**SPH 17:1;O2**

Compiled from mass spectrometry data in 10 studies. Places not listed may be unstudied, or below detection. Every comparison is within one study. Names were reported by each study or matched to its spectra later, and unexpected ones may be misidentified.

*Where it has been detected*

- colon contents (Mus musculus) — 2 studies
- cecal contents (Mus musculus) — 2 studies
- MDCK cells (Canis lupus familiaris) — 1 study
- feces (Homo sapiens) — 1 study
- fallopian tube epithelial cells (Homo sapiens) — 1 study
- ovarian cancer cells (Homo sapiens) — 1 study
- feces (Mus musculus) — 1 study
- cecum (Mus musculus with Escherichia coli) — 1 study
- cecum (Mus musculus) — 1 study
- cultured kidney cells (Mus musculus) — 1 study
- heart (Mus musculus) — 1 study
- stomach contents (Mus musculus) — 1 study
- proximal small intestine contents (Mus musculus) — 1 study
- mid small intestine contents (Mus musculus) — 1 study
- distal small intestine contents (Mus musculus) — 1 study
- feces (microbial community with Homo sapiens) — 1 study

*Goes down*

- luminal contents of the cecum of C57BL/6 mice; amoxicillin vs vehicle: 2.4× (n=6)